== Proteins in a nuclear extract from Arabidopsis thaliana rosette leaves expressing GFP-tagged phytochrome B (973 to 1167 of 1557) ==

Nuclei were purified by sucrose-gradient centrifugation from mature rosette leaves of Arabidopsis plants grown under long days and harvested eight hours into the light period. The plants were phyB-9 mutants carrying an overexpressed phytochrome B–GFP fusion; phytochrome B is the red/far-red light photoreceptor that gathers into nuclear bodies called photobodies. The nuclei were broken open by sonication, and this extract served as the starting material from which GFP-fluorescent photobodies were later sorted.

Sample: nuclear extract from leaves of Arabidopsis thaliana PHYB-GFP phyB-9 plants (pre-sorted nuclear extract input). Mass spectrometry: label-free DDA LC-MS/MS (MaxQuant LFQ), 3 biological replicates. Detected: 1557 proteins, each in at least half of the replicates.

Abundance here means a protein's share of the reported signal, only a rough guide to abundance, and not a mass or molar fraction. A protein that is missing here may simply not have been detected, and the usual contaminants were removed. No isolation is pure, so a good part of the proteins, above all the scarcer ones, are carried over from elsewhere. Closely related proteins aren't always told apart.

973. At5g12190 – Splicing factor 3B subunit 6-like protein — 81 ppm
974. PGIP2 – Polygalacturonase inhibitor 2 — 81 ppm
975. CLPT2 – ATP-dependent Clp protease ATP-binding subunit CLPT2, chloroplastic — 80 ppm
976. WHY1 – Single-stranded DNA-binding protein WHY1, chloroplastic — 80 ppm
977. TUBB9 – Tubulin beta-9 chain — 80 ppm, seen in 2 of 3
978. EML3 – Protein EMSY-LIKE 3 — 80 ppm
979. MAS2 – AT4g02720/T10P11_1 — 80 ppm, seen in 2 of 3
980. REC2 – Protein REDUCED CHLOROPLAST COVERAGE 2 — 79 ppm
981. CFM4 – At4g39040 — 79 ppm
982. PDE334 – AT4g32260/F10M6_100 — 79 ppm
983. SEOB – Protein SIEVE ELEMENT OCCLUSION B — 79 ppm, seen in 2 of 3
984. ATRPAC42 – DNA-directed RNA polymerase family protein — 79 ppm
985. APE1 – Acclimation of photosynthesis to environment — 79 ppm, seen in 2 of 3
986. MED27 – Mediator of RNA polymerase II transcription subunit 27 — 79 ppm
987. AGAL1 – Alpha-galactosidase 1 — 79 ppm
988. SYP71 – Syntaxin-71 — 78 ppm
989. EXL1 – Protein EXORDIUM-like 1 — 78 ppm
990. F16L2_40 – DNA-binding protein-like — 78 ppm
991. BRIX1-2/BRIX1-1 – Ribosome biogenesis protein BRX1 homolog 2 — 77 ppm, seen in 2 of 3
992. NSF – Vesicle-fusing ATPase — 77 ppm
993. F14P22.220 – Sequence-specific DNA binding transcription factor — 77 ppm, seen in 2 of 3
994. At3g28300/At3g28290 – UPF0496 protein At3g28300 — 77 ppm
995. RH40 – DEAD-box ATP-dependent RNA helicase 40 — 77 ppm
996. CRK9/CRK8 – Putative cysteine-rich receptor-like protein kinase 9 — 76 ppm, seen in 2 of 3
997. At4g28200 – At4g28200 — 76 ppm
998. FIP37 – FKBP12-interacting protein of 37 kDa — 76 ppm
999. HIRA – Protein HIRA — 76 ppm
1000. LAP1 – Leucine aminopeptidase 1 — 76 ppm, seen in 2 of 3
1001. RPL32A – Large ribosomal subunit protein eL32z — 76 ppm, seen in 2 of 3
1002. ASP5 – Aspartate aminotransferase, chloroplastic — 76 ppm, seen in 2 of 3
1003. RPN7 – 26S proteasome non-ATPase regulatory subunit 6 homolog — 75 ppm, seen in 2 of 3
1004. RBP45B – Polyadenylate-binding protein RBP45B — 75 ppm
1005. F18K10.11 – F18K10.11 protein — 75 ppm
1006. MDF20.5 – Isopentenyl-diphosphate delta-isomerase — 75 ppm, seen in 2 of 3
1007. FSD3 – Superoxide dismutase [Fe] 3, chloroplastic — 74 ppm, seen in 2 of 3
1008. ASP2 – Aspartate aminotransferase, cytoplasmic isozyme 1 — 74 ppm
1009. GASA1 – Gibberellin-regulated protein 1 — 74 ppm, seen in 2 of 3
1010. At1g18610 – F25I16.5 protein — 74 ppm
1011. AMC4/AMC5 – Metacaspase-4 — 74 ppm
1012. At4g38550 – Phospholipase-like protein (PEARLI 4) family protein — 74 ppm
1013. HIR1 – Hypersensitive-induced response protein 1 — 74 ppm
1014. PDH2 – Pyruvate dehydrogenase E1 component subunit beta-1, mitochondrial — 74 ppm
1015. MAC12.8 – Nuclear factor kappa-B-binding protein — 74 ppm, seen in 2 of 3
1016. HDT4 – Histone deacetylase HDT4 — 74 ppm
1017. DEK4 – DEK domain-containing chromatin-associated protein 4 — 74 ppm
1018. RFC4 – Replication factor C subunit 4 — 73 ppm
1019. OEP161 – Outer envelope pore protein 16-1, chloroplastic — 73 ppm, seen in 2 of 3
1020. GPL3 – GLABROUS1 enhancer-binding protein-like 3 — 73 ppm
1021. BGLU18 – Beta-D-glucopyranosyl abscisate beta-glucosidase — 73 ppm, seen in 2 of 3
1022. RTNLB2 – Reticulon-like protein B2 — 73 ppm
1023. SS1 – Starch synthase 1, chloroplastic/amyloplastic — 72 ppm
1024. At4g35785 – RNA-binding (RRM/RBD/RNP motifs) family protein — 72 ppm
1025. FIP2 – Protein FIP2 — 72 ppm, seen in 2 of 3
1026. CAO – Signal recognition particle 43 kDa protein, chloroplastic — 71 ppm
1027. AHL9 – AT-hook motif nuclear-localized protein 9 — 71 ppm, seen in 2 of 3
1028. NRPB8B – DNA-directed RNA polymerases II, IV and V subunit 8B — 70 ppm
1029. MEE40 – Pentatricopeptide repeat-containing protein At3g53700, chloroplastic — 70 ppm
1030. PDX13 – Pyridoxal 5'-phosphate synthase subunit PDX1.3 — 70 ppm
1031. RGP2/RGP1 – UDP-arabinopyranose mutase 2 — 70 ppm, seen in 2 of 3
1032. At2g36480 – Pre-mRNA cleavage complex 2 Pcf11-like protein — 69 ppm, seen in 2 of 3
1033. At5g66470 – GTPase ERA-like, chloroplastic — 69 ppm
1034. CP29B – RNA-binding protein CP29B, chloroplastic — 69 ppm
1035. SEC3A/SEC3B – Exocyst complex component SEC3A — 69 ppm
1036. SCY1 – Preprotein translocase subunit SCY1, chloroplastic — 69 ppm, seen in 2 of 3
1037. cytochrome – Cytochrome P450 - like protein — 69 ppm, seen in 2 of 3
1038. RICE1 – Protein RISC-INTERACTING CLEARING 3'-5' EXORIBONUCLEASE 1 — 69 ppm
1039. MNM1 – Protein METABOLIC NETWORK MODULATOR 1 — 68 ppm, seen in 2 of 3
1040. RPL35AD/RPL35AC/RPL35AA – Large ribosomal subunit protein eL33x — 68 ppm, seen in 2 of 3
1041. OBE4 – Protein OBERON 4 — 68 ppm, seen in 2 of 3
1042. ALDH3F1 – Aldehyde dehydrogenase family 3 member F1 — 68 ppm
1043. REM19 – B3 domain-containing protein REM19 — 68 ppm
1044. CUT1 – 3-ketoacyl-CoA synthase 6 — 67 ppm, seen in 2 of 3
1045. TRB1 – Telomere repeat-binding factor 1 — 67 ppm, seen in 2 of 3
1046. NIR1 – Ferredoxin--nitrite reductase, chloroplastic — 67 ppm, seen in 2 of 3
1047. RCF3 – RNA-binding KH domain-containing protein RCF3 — 67 ppm, seen in 2 of 3
1048. MLF18.50 – ADP-ribosyl cyclase/cyclic ADP-ribose hydrolase — 67 ppm, seen in 2 of 3
1049. At1g29320 – At1g29320 — 66 ppm, seen in 2 of 3
1050. RPL27 – Large ribosomal subunit protein bL27c — 66 ppm
1051. SKD1 – Protein SUPPRESSOR OF K(+) TRANSPORT GROWTH DEFECT 1 — 66 ppm
1052. At3g19895 – RING/U-box superfamily protein — 66 ppm
1053. NUG2 – Nuclear/nucleolar GTPase 2 — 66 ppm, seen in 2 of 3
1054. FLAP1 – FLUCTUATING-LIGHT-ACCLIMATION protein 1, chloroplastic — 66 ppm
1055. RPS16-1 – Small ribosomal subunit protein bS16cy — 66 ppm, seen in 2 of 3
1056. CCT6A/CCT6B – T-complex protein 1 subunit zeta 1 — 66 ppm
1057. RPN12A – 26S proteasome non-ATPase regulatory subunit 8 homolog A — 66 ppm
1058. HOL1 – Thiocyanate methyltransferase 1 — 66 ppm
1059. OVA3 – Glutamate--tRNA ligase, chloroplastic/mitochondrial — 65 ppm
1060. AHASS1 – Acetolactate synthase small subunit 1, chloroplastic — 65 ppm
1061. At1g04430 – Probable methyltransferase PMT8 — 65 ppm, seen in 2 of 3
1062. T1B9.3 – AT3G07300 protein — 65 ppm
1063. RSA1 – Protein SHORT ROOT IN SALT MEDIUM 1 — 65 ppm
1064. TCTP1 – Translationally-controlled tumor protein 1 — 65 ppm
1065. EXO84B – Exocyst complex component EXO84B — 65 ppm
1066. CPP1 – Protein CHAPERONE-LIKE PROTEIN OF POR1, chloroplastic — 65 ppm
1067. At1g32360 – Zinc finger CCCH domain-containing protein 12 — 64 ppm
1068. NRPB7 – DNA-directed RNA polymerase II subunit 7 — 64 ppm
1069. PSAL – Photosystem I reaction center subunit XI, chloroplastic — 64 ppm, seen in 2 of 3
1070. UGP2/UGP1 – UTP--glucose-1-phosphate uridylyltransferase 2 — 64 ppm, seen in 2 of 3
1071. At1g01080 – RNA-binding (RRM/RBD/RNP motifs) family protein — 64 ppm
1072. At2g16860 – Expressed protein — 64 ppm
1073. psbE – Cytochrome b559 subunit alpha — 64 ppm
1074. T12C14_30 – At3g62330 — 64 ppm, seen in 2 of 3
1075. At4g30010 – AT4g30010/F6G3_40 — 64 ppm
1076. GWD1 – Alpha-glucan water dikinase 1, chloroplastic — 64 ppm
1077. THO5A – THO complex subunit 5A — 64 ppm, seen in 2 of 3
1078. PCR1 – Protein PLANT CADMIUM RESISTANCE 1 — 64 ppm, seen in 2 of 3
1079. IMPA4 – Importin subunit alpha-4 — 64 ppm
1080. At5g12950 – Proline-tRNA ligase (DUF1680) — 64 ppm, seen in 2 of 3
1081. SWC4 – SWR1-complex protein 4 — 63 ppm
1082. WDR5A – COMPASS-like H3K4 histone methylase component WDR5A — 63 ppm, seen in 2 of 3
1083. PHOT2 – Phototropin-2 — 63 ppm
1084. RBL – Protein RBL — 63 ppm
1085. At1g73110 – Ribulose bisphosphate carboxylase/oxygenase activase, chloroplastic — 62 ppm
1086. NRPA2 – DNA-directed RNA polymerase I subunit 2 — 62 ppm, seen in 2 of 3
1087. ACLA-3/ACLA-1 – ATP-citrate synthase alpha chain protein 3 — 62 ppm, seen in 2 of 3
1088. FIPS5 – FIP1[V]-like protein — 62 ppm
1089. ABCG22 – ABC transporter G family member 22 — 62 ppm
1090. At4g01130 – GDSL esterase/lipase At4g01130 — 62 ppm, seen in 2 of 3
1091. CAMTA5 – Calmodulin-binding transcription activator 5 — 62 ppm, seen in 2 of 3
1092. F9L11.1 – Location of EST 206I21T7, gb — 61 ppm
1093. TPS7 – Probable alpha,alpha-trehalose-phosphate synthase [UDP-forming] 7 — 61 ppm
1094. At3g28270 – UPF0496 protein At3g28270 — 61 ppm
1095. CCT8 – T-complex protein 1 subunit theta — 60 ppm, seen in 2 of 3
1096. At3g26560 – Probable pre-mRNA-splicing factor ATP-dependent RNA helicase DEAH5 — 60 ppm, seen in 2 of 3
1097. APUM24 – Pumilio homolog 24 — 60 ppm
1098. RPL10AA/RPL10AC – Large ribosomal subunit protein uL1z — 60 ppm, seen in 2 of 3
1099. F26G5_50 – At3g44100 — 60 ppm
1100. ERDJ2A – DnaJ protein ERDJ2A — 59 ppm
1101. At4g26450 – Uncharacterized protein At4g26450 — 59 ppm
1102. GHS1 – Ribosomal protein S21 family protein — 59 ppm, seen in 2 of 3
1103. CIPK26 – CBL-interacting serine/threonine-protein kinase 26 — 59 ppm
1104. COIL – Coilin — 59 ppm
1105. At1g23180 – ARM repeat superfamily protein — 59 ppm
1106. TRN1 – Transportin-1 — 59 ppm, seen in 2 of 3
1107. PSAG – Photosystem I reaction center subunit V, chloroplastic — 59 ppm, seen in 2 of 3
1108. At5g36230 – ARM repeat superfamily protein — 59 ppm
1109. TGD2 – Protein TRIGALACTOSYLDIACYLGLYCEROL 2, chloroplastic — 59 ppm
1110. At2g34357 – ARM repeat superfamily protein — 59 ppm
1111. ALPHA-ADR/ALPHAC-AD – AP-2 complex subunit alpha-1 — 59 ppm
1112. MQM1.5 – At5g23680 — 59 ppm
1113. ACA8 – Calcium-transporting ATPase 8, plasma membrane-type — 58 ppm, seen in 2 of 3
1114. ACA10 – Calcium-transporting ATPase 10, plasma membrane-type — 58 ppm
1115. SCL30A – Serine/arginine-rich SC35-like splicing factor SCL30A — 58 ppm
1116. At4g11790 – AT4g11790/T5C23_220 — 58 ppm
1117. At2g39580 – Zinc finger C3H1 domain protein — 58 ppm
1118. VDAC2 – Mitochondrial outer membrane protein porin 2 — 58 ppm, seen in 2 of 3
1119. ASPG1 – Protein ASPARTIC PROTEASE IN GUARD CELL 1 — 58 ppm
1120. OASB – Cysteine synthase, chloroplastic/chromoplastic — 58 ppm
1121. FDH – 3-ketoacyl-CoA synthase 10 — 58 ppm
1122. At3g08020 – PHD finger family protein — 58 ppm
1123. PSBQ1 – Oxygen-evolving enhancer protein 3-1, chloroplastic — 58 ppm
1124. At4g27740 – Protein yippee-like At4g27740 — 58 ppm, seen in 2 of 3
1125. ARID6 – AT-rich interactive domain-containing protein 6 — 58 ppm
1126. SVR3 – Putative elongation factor TypA-like SVR3, chloroplastic — 58 ppm, seen in 2 of 3
1127. At1g63810 – Nucleolar protein — 58 ppm, seen in 2 of 3
1128. rps18 – Small ribosomal subunit protein bS18c — 57 ppm, seen in 2 of 3
1129. RPL35A/RPL35D/RPL35B/… – Large ribosomal subunit protein uL29z — 57 ppm
1130. RGGC – RGG repeats nuclear RNA binding protein C — 57 ppm
1131. DEGP9 – Protease Do-like 9 — 57 ppm
1132. GSA2 – Glutamate-1-semialdehyde 2,1-aminomutase 2, chloroplastic — 57 ppm, seen in 2 of 3
1133. At2g22230 – (3R)-hydroxymyristoyl-[acyl-carrier-protein] dehydratase — 57 ppm, seen in 2 of 3
1134. ALAAT1 – Alanine aminotransferase 1, mitochondrial — 57 ppm, seen in 2 of 3
1135. XTH7 – Probable xyloglucan endotransglucosylase/hydrolase protein 7 — 56 ppm
1136. EBP2 – Probable rRNA-processing protein EBP2 homolog — 56 ppm
1137. RPL31 – Large ribosomal subunit protein bL31c — 56 ppm, seen in 2 of 3
1138. PAC1 – Proteasome subunit alpha type-4-A — 56 ppm
1139. PDIL2-2 – Protein disulfide-isomerase like 2-2 — 56 ppm, seen in 2 of 3
1140. At1g58025 – DNA-binding bromodomain-containing protein — 56 ppm
1141. At5g09390 – CD2-binding protein-like protein — 56 ppm, seen in 2 of 3
1142. MRG7.15 – Casein kinase-like protein — 56 ppm, seen in 2 of 3
1143. SWI3D – SWI/SNF complex subunit SWI3D — 56 ppm
1144. NAT6 – Nucleobase-ascorbate transporter 6 — 56 ppm
1145. CAP1 – Cyclase-associated protein 1 — 56 ppm
1146. SWA2 – Protein SLOW WALKER 2 — 56 ppm, seen in 2 of 3
1147. VAL1 – B3 domain-containing transcription repressor VAL1 — 56 ppm
1148. TAF5 – Transcription initiation factor TFIID subunit 5 — 55 ppm
1149. CPSF30 – 30-kDa cleavage and polyadenylation specificity factor 30 — 55 ppm, seen in 2 of 3
1150. MXC17.10 – Transducin/WD40 repeat-like superfamily protein — 55 ppm, seen in 2 of 3
1151. RPN5A/RPN5B – 26S proteasome non-ATPase regulatory subunit 12 homolog A — 55 ppm
1152. SWEET11 – Bidirectional sugar transporter SWEET11 — 55 ppm, seen in 2 of 3
1153. TPP2 – Tripeptidyl-peptidase 2 — 55 ppm, seen in 2 of 3
1154. At1g02080 – Transcription regulator — 55 ppm
1155. At5g39570 – Uncharacterized protein At5g39570 — 55 ppm
1156. MRO11.7 – GPI-anchored adhesin-like protein — 55 ppm
1157. At2g14610 – Pathogenesis-related protein 1 — 55 ppm, seen in 2 of 3
1158. PVA12 – Vesicle-associated protein 1-2 — 55 ppm
1159. DRP3B – Dynamin-related protein 3B — 55 ppm
1160. LTP1 – Non-specific lipid-transfer protein 1 — 55 ppm, seen in 2 of 3
1161. RPS27A/RPS27B – Small ribosomal subunit protein eS27z — 54 ppm, seen in 2 of 3
1162. At1g09620 – Leucine--tRNA ligase, cytoplasmic — 54 ppm
1163. At3g20680 – AT3g20680/F3H11_7 — 54 ppm
1164. NIT3 – Nitrilase 3 — 54 ppm, seen in 2 of 3
1165. CLPD – Chaperone protein ClpD, chloroplastic — 54 ppm
1166. ASNAP2 – Alpha-soluble NSF attachment protein 2 — 54 ppm
1167. SUO – Protein SUO — 54 ppm, seen in 2 of 3